Metabolite changes in a Lentilactobacillus kefiri and Lactobacillus kefiranofaciens co-culture grown at 37 °C versus 30 °C

Lentilactobacillus kefiri and Lactobacillus kefiranofaciens, two dominant bacteria of kefir grains, were grown together in MRS broth for three days at either 30 °C or 37 °C, the latter close to human body temperature. Cell pellets were analysed by GC-MS. In this co-culture L. kefiranofaciens becomes more active at 37 °C while L. kefiri growth stalls.

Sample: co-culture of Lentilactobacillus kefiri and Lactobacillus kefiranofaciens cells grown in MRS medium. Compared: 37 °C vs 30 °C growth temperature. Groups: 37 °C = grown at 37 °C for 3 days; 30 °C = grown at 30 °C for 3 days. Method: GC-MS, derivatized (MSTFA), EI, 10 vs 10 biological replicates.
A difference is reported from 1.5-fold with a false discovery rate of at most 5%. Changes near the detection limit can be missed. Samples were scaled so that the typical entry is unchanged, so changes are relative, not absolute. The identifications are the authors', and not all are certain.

Of 98 compounds compared, 15 were higher and 14 lower in “37 °C” than in “30 °C”.

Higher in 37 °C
Galactose [9×]
Guanine [6.7×]
Tryptophan [5.6×]
Fructose [5.3×]
Citric acid [4.6×]
N-Acetylglucosamine [3×]
Sucrose 6-phosphate [3×]
Gluconic acid [2.5×]
Xylulose or Ribulose [2.4×]
Pyruvic acid [2.4×]
Xylulose 5-phosphate [2.2×]
Aspartic acid [2.1×]
Cellobiose [1.8×]
Glyceric acid [1.7×]
Elaidic acid [1.6×]

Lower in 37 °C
Homoserine [4.3×]
Shikimic acid [3.9×]
Fumaric acid [3.8×]
Thymine [3×]
Malic acid [2.7×]
Citramalic acid [2.4×]
Ornithine [2.3×]
N-Acetylglucosamine 6-phosphate [2.3×]
Hydroxyproline [2.3×]
Proline [2.1×]
Thymidine [1.8×]
Putrescine [1.8×]
Aconitic acid [1.6×]
Hypoxanthine [1.6×]

Sugars including galactose and fructose, together with pyruvate and xylulose 5-phosphate, are higher at 37 °C. Proline, ornithine, putrescine and hydroxyproline, all linked to arginine and proline metabolism, are lower, as are fumarate and malate. Because the balance between the two species shifts with temperature, these differences mix changes in community composition with responses within each species.